sec61g (Protein transport protein Sec61 subunit gamma) in Danio rerio

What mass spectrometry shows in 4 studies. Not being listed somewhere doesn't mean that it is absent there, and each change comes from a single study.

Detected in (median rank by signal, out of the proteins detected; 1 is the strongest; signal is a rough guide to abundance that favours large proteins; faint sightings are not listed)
* endothelial cells [rank 280 of 2000 (1 study)]
* PAC2 cells [rank 1100 of 6400 (1 study)]
* eye [rank 1300 of 2700 (1 study)]
* larval trunk [rank 2400 of 5700 (1 study)]

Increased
* zebrafish PAC2 embryonic cell line cultured cells | day 14 (stationary phase) vs day 8 (exponential phase) | 1.5-fold (n=4)